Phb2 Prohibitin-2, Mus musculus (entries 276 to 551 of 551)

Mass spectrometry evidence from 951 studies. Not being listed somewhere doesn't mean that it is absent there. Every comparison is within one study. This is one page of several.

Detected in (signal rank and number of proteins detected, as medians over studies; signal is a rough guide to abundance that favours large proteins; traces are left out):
- hematopoietic stem cells; no. 310 of 1500 (3 studies, 55 to 380)
- blood basophils; no. 480 of 3700 (1 study)
- small intestine; no. 620 of 6000 (2 studies, 620 to 630)
- aorta; no. 490 of 3600 (5 studies, 450 to 750)
- ileum; no. 320 of 1600 (3 studies, 150 to 960)
- cortex; no. 480 of 3400 (4 studies, 320 to 1500)
- pericytes; no. 600 of 5000 (1 study)
- immortalized bone marrow-derived macrophages; no. 560 of 4400 (5 studies, 220 to 660)
- cortical astrocytes; no. 520 of 3900 (2 studies, 510 to 540)
- retina; no. 470 of 3100 (15 studies, middle half 360 to 570)
- lung; no. 600 of 5000 (21 studies, middle half 440 to 790)
- forebrain; no. 580 of 4700 (2 studies, 360 to 800)
- medial prefrontal cortex; no. 420 of 2400 (1 study)
- liver sinusoidal endothelial cells; no. 690 of 6500 (1 study)
- TtT/GF cells; no. 390 of 2000 (1 study)
- blood myeloid cells; no. 690 of 6000 (1 study)
- spleen T cells; no. 510 of 3300 (1 study)
- Paneth cells (Mus musculus with Salmonella enterica); no. 600 of 4600 (1 study)
- cecal submucosal edema; no. 410 of 2100 (1 study)
- cortical GFP-negative cells; no. 570 of 3900 (2 studies, 320 to 820)
- cochlea; no. 350 of 1500 (1 study)
- splenic CD4+ T cells; no. 380 of 1700 (1 study)
- hippocampal CA pyramidal cell layer; no. 570 of 3800 (1 study)
- LSK hematopoietic stem and progenitor cells; no. 360 of 1500 (1 study)
- intestinal dendritic cells; no. 230 of 580 (1 study)
- bone marrow-derived macrophages (Mus musculus with Mycobacterium avium); no. 440 of 2100 (1 study)
- lung neutrophils; no. 620 of 4000 (2 studies, 590 to 640)
- kidney cortex; no. 410 of 1700 (2 studies, 280 to 540)
- back skin dermis; no. 430 of 1900 (1 study)
- cortical neurons (Mus musculus with West Nile virus); no. 690 of 4800 (1 study)
- prostate; no. 550 of 3100 (2 studies, 480 to 620)
- ileum (Mus musculus with Schistosoma mansoni); no. 330 of 1100 (1 study)
- synovial fluid cells; no. 570 of 3100 (1 study)
- medial forebrain bundle; no. 400 of 1500 (1 study)
- intestinal crypts; no. 640 of 3800 (2 studies, 96 to 1200)
- oocytes and preimplantation embryos; no. 540 of 2600 (1 study)
- Hoxb8-derived macrophages; no. 750 of 5100 (2 studies, 420 to 1100)
- suprachiasmatic nucleus; no. 410 of 1500 (1 study)
- skin; no. 550 of 2600 (4 studies, 530 to 670)
- dentate gyrus granule cell layer; no. 650 of 3700 (1 study)
- nucleus accumbens; no. 450 of 1700 (4 studies, 300 to 660)
- caudate putamen; no. 420 of 1500 (1 study)
- cardiac endothelial cells; no. 500 of 2100 (1 study)
- bone marrow neutrophils; no. 670 of 3700 (4 studies, 220 to 890)
- ventral mesencephalon; no. 420 of 1500 (1 study)
- round spermatids; no. 890 of 6100 (2 studies, 830 to 950)
- muscle satellite cells; no. 590 of 2700 (1 study)
- calvaria; no. 780 of 4600 (1 study)
- ear dermis; no. 520 of 2000 (1 study)
- mammary tumor cells; no. 630 of 2800 (2 studies, 260 to 1000)
- bone marrow stromal cells; no. 340 of 800 (1 study)
- lacrimal gland; no. 460 of 1500 (1 study)
- lens; no. 680 of 3100 (2 studies, 660 to 700)
- lineage-negative bone marrow cells; no. 790 of 4000 (1 study)
- gonadal white adipose tissue; no. 410 of 1000 (1 study)
- pelvis; no. 990 of 6100 (1 study)
- monocytic MDSCs; no. 550 of 1900 (1 study)
- trachea; no. 470 of 1300 (1 study)
- rectus femoris muscle; no. 690 of 2700 (1 study)
- forearm bone; no. 1100 of 6400 (1 study)
- femur; no. 880 of 3700 (2 studies, 620 to 1100)
- cornea; no. 460 of 1000 (2 studies, 380 to 540)
- lung endothelial cells; no. 450 of 900 (1 study)
- subcutaneous adipose tissue; no. 1200 of 6200 (2 studies, 240 to 2200)
- heart endothelial cells; no. 460 of 820 (1 study)
- visceral adipose tissue; no. 1300 of 6300 (2 studies, 280 to 2300)
- aortic arch; no. 670 of 1700 (3 studies, 210 to 690)
- pre-B cells; no. 920 of 3000 (2 studies, 220 to 1600)
- skeletal muscle endothelial cells; no. 540 of 810 (1 study)
- mast cells; no. 1600 of 6600 (1 study)
- abscess interface (Mus musculus with Staphylococcus aureus); no. 940 of 2200 (1 study)
- feces; no. 640 of 990 (1 study)
- midbrain; no. 1500 of 5100 (1 study)
- small mesenteric artery; no. 700 of 1100 (1 study)
- kidney abscess (Mus musculus with Staphylococcus aureus); no. 1000 of 2100 (1 study)
- saliva; no. 1400 of 2700 (1 study)
- nucleus pulposus; no. 1900 of 4300 (1 study)
- lens fiber cells; no. 1500 of 2300 (1 study)
- podocytes; no. 2400 of 5500 (2 studies, 360 to 4500)

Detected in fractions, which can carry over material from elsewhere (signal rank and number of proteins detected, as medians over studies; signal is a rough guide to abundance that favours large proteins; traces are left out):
- heart, decellularized extracellular matrix; no. 31 of 2600 (1 study)
- brown adipocytes, mitochondria; no. 38 of 3200 (1 study)
- bone marrow, membranes; no. 65 of 8500 (1 study)
- spleen, integral membranes; no. 39 of 2200 (1 study)
- intestinal organoids, mitochondria; no. 47 of 2700 (1 study)
- GT1-7 cells, mitochondria; no. 60 of 3400 (1 study)
- GT1-7 cells, light organelle pellet; no. 61 of 3500 (1 study)
- mesothelial cells, membranes; no. 83 of 6000 (1 study)
- hippocampus, autophagic vesicles; no. 53 of 1800 (1 study)
- prefrontal cortex, synaptic membranes; no. 72 of 3100 (1 study)
- C2C12 cells, nucleus; no. 100 of 5800 (1 study)
- 4T1 cells, big extracellular vesicles; no. 47 of 620 (1 study)
- neocortex, polysomes; no. 85 of 2000 (1 study)
- small intestinal epithelial cells, membranes; no. 160 of 6400 (1 study)
- neocortex, 80S ribosomes; no. 93 of 2200 (1 study)
- frontal cortex, synaptosomes; no. 110 of 3000 (1 study)
- striatum, synaptic membranes; no. 110 of 2700 (2 studies, 92 to 130)
- heart, membranes; no. 130 of 3800 (2 studies, 120 to 150)
- liver, mitochondria; no. 89 of 1600 (9 studies, middle half 70 to 110)
- cerebral cortex, synaptic fraction; no. 93 of 1700 (1 study)
- embryonic stem cells, nucleus; no. 190 of 6700 (1 study)
- hippocampus, P2 membrane fraction; no. 120 of 2900 (1 study)
- heart left ventricle, soluble fraction; no. 140 of 3800 (1 study)
- embryonic stem cells, ribosome pellet; no. 63 of 730 (1 study)
- primary hepatocytes, insoluble fraction; no. 110 of 2200 (1 study)
- kidney, integral membranes; no. 99 of 1700 (1 study)
- cerebral cortex, synaptic membranes; no. 85 of 1100 (1 study)
- embryonic stem cells, acid-extracted histones; no. 41 of 260 (1 study)
- brain microvessels, microvascular fragments; no. 240 of 9100 (1 study)
- brown adipose tissue, mitochondria; no. 85 of 1100 (7 studies, 47 to 120)
- kidney, mitochondria; no. 90 of 1100 (2 studies, 79 to 100)
- cerebellum, synaptic membranes; no. 150 of 3000 (1 study)
- brain, mitochondria; no. 140 of 2400 (3 studies, 99 to 170)
- hippocampus, synaptic membranes; no. 150 of 2900 (1 study)
- hippocampus, synaptosomes; no. 180 of 3900 (6 studies, 100 to 260)
- heart, integral membranes; no. 95 of 1100 (1 study)
- liver, membranes; no. 180 of 3500 (1 study)
- cerebellar neurons, axons; no. 100 of 1100 (1 study)
- skeletal muscle, mitochondria; no. 73 of 580 (3 studies, 44 to 100)
- Neuro-2a cells, soluble fraction; no. 110 of 1300 (1 study)
- cerebral cortex, synaptosomes; no. 210 of 4800 (3 studies, 25 to 230)
- splenic dendritic cells, intracellular compartment; no. 120 of 1500 (1 study)
- liver, cytoplasm; no. 260 of 6600 (1 study)
- retina, membranes; no. 160 of 2600 (2 studies, 120 to 210)
- brain and spinal cord, myelin; no. 210 of 4400 (1 study)
- kidney tubular epithelial cells, mitochondria; no. 120 of 1400 (1 study)
- heart, mitochondria; no. 98 of 890 (15 studies, middle half 84 to 120)
- RAW264.7 cells, phagosomes; no. 180 of 2800 (1 study)
- cortical neurons, axons; no. 110 of 1100 (1 study)
- striatum, synaptic mitochondria; no. 110 of 1000 (1 study)
- striatum synaptosomes, synaptosomes; no. 170 of 2500 (1 study)
- intestine, integral membranes; no. 150 of 1900 (1 study)
- liver, nuclear extract; no. 280 of 6500 (1 study)
- gastrocnemius muscle, soluble fraction; no. 240 of 4300 (1 study)
- C2C12 cells, cytoplasm; no. 300 of 6900 (1 study)
- urinary bladder, integral membranes; no. 160 of 1800 (1 study)
- synaptosomes; no. 180 of 2300 (2 studies, 130 to 220)
- cortical neuron soma, soma; no. 280 of 5800 (1 study)
- embryonic fibroblasts, membranes; no. 240 of 3700 (1 study)
- kidney, extracted fraction; no. 190 of 2300 (1 study)
- heart, amyloid fibrils; no. 71 of 310 (1 study)
- lung, integral membranes; no. 190 of 2200 (1 study)
- hepatic stellate cells, membranes; no. 260 of 3900 (1 study)
- skeletal muscle, integral membranes; no. 140 of 1100 (1 study)
- striatum, synaptosomes; no. 280 of 4300 (2 studies, 140 to 410)
- kidney, nuclear extract; no. 360 of 7200 (1 study)
- stem cells, chromatin; no. 280 of 4300 (1 study)
- B16-F10 cells, protein aggregates; no. 160 of 1400 (1 study)
- splenic dendritic cells, plasma membrane; no. 170 of 1400 (1 study)
- pancreas, extracellular matrix-enriched fraction; no. 160 of 1200 (1 study)
- macrophages, ribosomes; no. 180 of 1400 (1 study)
- forebrain, integral membranes; no. 210 of 1900 (1 study)
- induced regulatory T cells, cell surface; no. 230 of 2400 (1 study)
- embryonic stem cells, ribosome-associated proteins; no. 140 of 730 (1 study)
- spinal cord, insoluble fraction; no. 320 of 3800 (1 study)
- retina photoreceptor segments, photoreceptor segments; no. 290 of 3000 (1 study)
- cortical neuron neurites, neurites; no. 360 of 4500 (1 study)
- brain, membranes; no. 350 of 3900 (3 studies, 200 to 420)
- bone marrow-derived dendritic cells, phagosomes; no. 270 of 2300 (1 study)
- skeletal muscle, insoluble fraction; no. 250 of 1800 (1 study)
- cerebral cortex, synaptoneurosomes; no. 430 of 5500 (2 studies, 290 to 580)
- brain, synaptoneurosomes; no. 400 of 4300 (1 study)
- brain, myelin; no. 230 of 1300 (2 studies, 160 to 290)
- hippocampus, FACS-sorted mossy fiber synaptosomes; no. 320 of 2400 (1 study)
- pancreas, soluble fraction; no. 420 of 4000 (1 study)
- iKras PDAC cells, OOPS organic phase; no. 360 of 2600 (1 study)
- inferior colliculus, synaptosome-enriched P2 fraction; no. 480 of 4700 (1 study)
- pluripotent stem cells, chromatin; no. 530 of 5600 (1 study)
- adipocytes, extracellular vesicles; no. 310 of 1800 (1 study)
- skeletal muscle, soluble fraction; no. 410 of 3100 (1 study)
- tail tendon, soluble fraction; no. 390 of 2600 (1 study)
- skeletal muscle, myofibrillar fraction; no. 270 of 1100 (1 study)
- E0771 LM2 cells, plasma membrane; no. 480 of 3300 (1 study)
- sciatic nerve, myelin; no. 260 of 1000 (1 study)
- bone marrow-derived macrophages, phagosomes; no. 390 of 2100 (1 study)
- lung, nuclear extract; no. 730 of 7400 (1 study)
- embryonic stem cells, nuclear extract; no. 520 of 3200 (2 studies, 250 to 800)
- brain, synaptosomes; no. 390 of 1800 (1 study)
- testis, 80S ribosomes; no. 380 of 1400 (1 study)
- embryonic stem cells, cytosol; no. 600 of 3300 (1 study)
- J774 macrophages, light membranes; no. 610 of 3100 (1 study)
- gonadal white adipocytes, culture medium; no. 910 of 6900 (1 study)
- primary myoblasts, cytoplasm; no. 700 of 3800 (1 study)
- cerebral cortex, cytosol; no. 1000 of 8200 (1 study)
- T-cell blasts, T-cell immunological synaptosomes; no. 670 of 3300 (1 study)
- brain, extracellular vesicles; no. 540 of 2100 (1 study)
- lung, insoluble fraction; no. 530 of 2000 (1 study)
- small intestinal epithelial cells, cytosol; no. 860 of 4900 (1 study)
- embryonic stem cells, mitotic chromosomes; no. 690 of 3100 (1 study)
- T-cell blasts, exosomes; no. 840 of 3100 (1 study)
- early differentiated embryonic stem cells, chromatin; no. 1200 of 4200 (1 study)
- brain endothelial cells, extracellular vesicles; no. 1300 of 4900 (1 study)

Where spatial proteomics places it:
- mitochondrion; cortical neurons, liver, E14TG2a cells, RAW264.7 cells

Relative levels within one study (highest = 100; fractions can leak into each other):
- right ventricle 100, left ventricle 93, left atrium 40, right atrium 35
- kidney 100, lung 37, spleen 19, thymus 17
- BV-2 cells 100, cultured microglia 85, microglia 45
- liver 100, kidney 82, brain 55
- heart 100, liver 53, brain 40, skeletal muscle 39, down to small intestine 10
- fractions of neural stem cells: nucleus 100, whole 72, cytosol 36
- retina 100, cone photoreceptors 24, rod photoreceptors 14
- fractions of 4T1 cells: blebbisomes 100, 2800 g pellet 85, motile vesicles 43, large extracellular vesicles 16, down to small extracellular vesicles 1

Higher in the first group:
- aorta segments of adult male Apoe-/- mice | angiotensin II infusion vs saline | 1.6× (n=48)
- aorta segments of adult male Ldlr-/- mice | angiotensin II infusion vs saline | 2.4× (n=48)
- blastocysts from C57BL/6J female x PWK/PhJ male mice, cultured in vitro from 8-cell embryos vs full-grown oocytes of C57BL/6J female mice | blastocyst vs full-grown oocyte | 1.5× (n=2)
- primary CD4+ T cells from mice transduced with an empty vector | CD3/CD28 activation for 48 h vs non-stimulated, empty vector | 1.6× (n=4)
- cochleae of male BALB/c mice vs cochleae of adult male BALB/c mice | neonatal vs normal-hearing adult | 4.5× (n=3)
- decellularized extracellular matrix of colon from mice | DSS colitis day 80 vs healthy | 2.4× (n=5)
- mouse embryonic fibroblasts and early iPSC colonies during reprogramming with Yamanaka factors | CYLD-deficient vs wild-type, day 3 of reprogramming | 1.9× (n=3)
- mouse embryonic fibroblasts and early iPSC colonies during reprogramming with Yamanaka factors | CYLD-deficient vs wild-type, day 4 of reprogramming | 1.9× (n=3)
- mouse embryonic fibroblasts and early iPSC colonies during reprogramming with Yamanaka factors | day 3 vs day 0 of reprogramming, CYLD-deficient | 1.6× (n=3)
- gastrocnemius muscle of adult male mice | COX10 knockout vs wild type | 1.8× (n=3)
- ultrapure mitochondria isolated from hearts of 17-week-old mice | Ssbp1 knockout vs control | 1.6× (n=5)
- Percoll-purified mitochondria from hearts of mice | Tfam knockout vs control | 1.5× (n=2)
- kidney of C57BL/6J mice | 4 weeks vs 1 week of age | 1.8× (n=10)
- liver of male C57BL/6 mice | NPLC0393 vs no NPLC0393, both with CCl4 | 1.4× (n=3)
- liver tissue of adult male C57BL/6N mice on a high-fat diet | IMT vs vehicle, both on a high-fat diet | 1.7× (n=3)
- ultrapure mitochondria isolated from liver of adult male C57BL/6N mice on a chow diet | IMT vs vehicle, both on a chow diet | 1.6× (n=3)
- ultrapure mitochondria isolated from liver of adult male C57BL/6N mice on a high-fat diet | IMT vs vehicle, both on a high-fat diet | 1.7× (n=3)
- liver of female Lal-/- (lysosomal acid lipase-deficient) mice | lanifibranor (30 mg/kg, 21 days) vs vehicle | 2× (n=4)
- liver of mice | liver-specific Lonp1 knockout vs wild type | 1.6× (n=3)
- primary hepatocytes isolated from liver of adult male C57BL/6NTac mice and 2D-cultured vs liver of adult male C57BL/6NTac mice | 24 h 2D culture of primary hepatocytes vs whole liver | 3.3× (n=8)
- sorted blood reticulocytes of mice | Ube2h conditional knockout (Vav1-Cre) vs wild type | 1.4× (n=3)
- subcutaneous white adipose tissue of male C57BL/6J mice | cold (5 °C) vs thermoneutral (30 °C), 3 weeks | 2.4× (n=5)
- white adipose tissue of mice | 5% protein vs 20% protein diet, both high-carbohydrate, wild type | 1.7× (n=4)

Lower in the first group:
- conditioned medium of lethally irradiated mouse 3T3-J2 fibroblast feeder cells | low-quality vs standard-quality feeder layer, medium at 16 h | 1.7× (n=3)
- 3T3-L1 adipocytes differentiated in culture | Lactobacillus reuteri lysate vs untreated, day 8 of differentiation | 1.9× (n=4)
- naive CD4 T cells sorted from lymph nodes of mice | Cct8 knockout vs wild type, resting | 2× (n=3)
- cerebellum of adult mice | insulin glargine vs vehicle, in Atm knockout | 1.8× (n=3)
- in vitro activated cytotoxic T lymphocytes from mouse, maintained in IL-2 | Usp30 knockout vs wild type, IL-2 maintained | 4.7× (n=4)
- in vitro activated cytotoxic T lymphocytes from mouse, maintained in IL-2 | Usp30 knockout vs wild type, both restimulated with anti-CD3 for 4.5 h | 4.5× (n=4)
- in vitro activated cytotoxic T lymphocytes from mouse, maintained in IL-2 | Usp30 knockout vs wild type, both restimulated with anti-CD3 for 4.5 h plus cycloheximide | 5.3× (n=4)
- mouse E14Tg2a embryonic stem cells | serum/LIF steady state vs 2iL ground state | 1.6× (n=3)
- ribosome-associated proteins enriched by RAPIDASH from mouse E14 embryonic stem cells vs ribosome-containing sucrose cushion pellet from mouse E14 embryonic stem cells | RAPIDASH eluate vs sucrose cushion pellet | 1.8× (n=3)
- heart tissue of mice | heterozygous Chchd10 mutant knock-in vs wild type | 2.2× (n=4)
- NP-40 soluble fraction of left ventricles of 14-17 week old mice | Rbm20 P635L knock-in vs wild type | 1.8× (n=6)
- NP-40 soluble fraction of left ventricles of 14-17 week old mice | Rbm20 R636Q knock-in vs wild type | 2× (n=6)
- kidney of adult mice | unilateral ureteral obstruction vs sham operation | 3.1× (n=5)
- liver of male C57BL/6 mice | CCl4 vs olive oil control | 1.3× (n=3)
- livers of adult female mice after 24 h fasting | hepatocyte Tsc1 knockout with RagA GTP vs wild type | 1.4× (n=4)
- peptidisc membrane protein library from liver of mice | high-fat diet with ethanol in drinking water vs untreated | 2× (n=3)
- cytoplasmic fraction of livers from 3-month-old C57BL/6 mice | hepatocyte-specific Atg7 knockout vs control | 1.9×
- cultured primary mouse mast cells | IL-4 vs untreated | 1.7× (n=4)
- polysome fraction from neocortex of CD-1 mice | E17 vs E15.5 | 1.7× (n=3)
- right ventricle of mice | Pkp2 conditional knockout vs control | 1.4× (n=5)

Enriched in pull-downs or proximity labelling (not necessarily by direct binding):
- BiCAP GFP-trap pull-downs of FAM134B1-Venus fragment complexes from C2C12 myotubes | doxycycline-induced V2 complementation vs no doxycycline | 2.7× (n=4)
- BiCAP GFP-trap pull-downs of FAM134B1-Venus fragment complexes from C2C12 myotubes | FAM134B1/FAM134B2 complex pull-down vs uninduced control | 2.6× (n=4)
- Strep-Tactin pull-downs from short-term expanded OT-I CD8+ T cells of mice | CD3ζ-OST pull-down vs untagged control, both stimulated with N4 for 30 s | 2.3× (n=3)
- streptavidin pull-downs of mitochondrial proximity-labeled proteins from dissociated kidney cells of healthy C57BL/6 mice | photocatalyst CAT-S labeling vs no-catalyst control | 2× (n=3)
- antibody-guided proximity-labeling pull-downs from mouse RAW264.7 macrophage cells | SSBP1 antibody vs PABPC1 antibody | 2.6× (n=3)

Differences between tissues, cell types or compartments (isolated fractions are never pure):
- Mus musculus 4T1 cells | big EVs vs small EVs | quantified only in big EVs (n=3)
- extracellular vesicles from mouse 4T1 breast cancer cells | MoVes vs small EVs | 93× higher (n=3)
- extracellular vesicles from mouse 4T1 breast cancer cells | MoVes vs large EVs | 2.4× higher (n=3)
- Mus musculus | dorsal spinal cord vs dorsal root ganglia | 1.6× higher (n=6)
- Mus musculus | heart vs skeletal muscle | 1.6× higher (n=4)
- laser-capture microdissected regions of mouse small intestine | crypt region (Paneth cell-enriched) vs smooth muscle | 1.8× higher (n=3)
- Mus musculus mitochondria | kidney vs liver | 1.6× lower (n=5)
- Mus musculus | kidney vs brain | 1.5× higher (n=2)
- Mus musculus | abscess vs cortex, 4 days post infection | 2.2× lower (n=3)
- Mus musculus | abscess vs cortex, 10 days post infection | 8.8× lower (n=2)
- heart tissue of mice | left atrium vs left ventricle | 2.2× lower (n=3)
- Mus musculus | liver vs brain | 1.6× higher (n=2)
- Mus musculus | liver vs brain | 1.8× higher (n=2)
- Mus musculus | lung vs kidney | 3× lower (n=3)
- Mus musculus membranes | lung vs liver | 3× lower (n=3)
- Mus musculus nuclear extract | lung vs liver, ZT10 | 3.1× lower (n=3)
- mouse neural stem cells | nucleus vs cytosol | 2.7× higher (n=4)
- Mus musculus | preCFU-E vs preMegE, both wild type | 1.8× higher (n=3)
- Mus musculus | outer nuclear layer vs photoreceptor segments, in control mice | 8.6× lower (n=6)
- heart tissue of mice | right atrium vs right ventricle | 2.8× lower (n=3)
- myosin-heavy-chain-immunolabeled, laser-microdissected skeletal muscle fibers from soleus and tibialis anterior of wild-type mice | type IIx vs type IIb fibers | 1.5× higher (n=13)
- Mus musculus T-cell blasts | TIS vs parental cell lysate | 2.4× lower (n=3)
- Mus musculus T-cell blasts | exosomes vs parental cell lysate | 2.4× lower (n=3)
- Mus musculus T-cell blasts | exosomes vs parental cell lysate | 4.9× lower (n=3)

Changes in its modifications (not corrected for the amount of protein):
- S293 phosphorylation (O35129): mouse 3T3-L1 adipocytes differentiated in culture | chronic insulin vs untreated, both insulin-stimulated | 1.9× lower (n=4)
- S293 phosphorylation (O35129): quiescent primary lung fibroblasts from mice, grown to confluence in culture | 32 °C vs 37 °C, both in 350 mOsm/l medium | 3.3× lower (n=2)
- S91 phosphorylation (O35129): mouse Ba/F3 pro-B cells expressing JAK2 | JAK2 V617F vs wild-type JAK2, both untreated | 1.9× lower (n=4)
- Y248 phosphorylation (O35129): short-term expanded primary CD4+ T cells from mouse lymph nodes and spleen | TCR stimulation (30 s) vs unstimulated | 3.7× lower (n=3)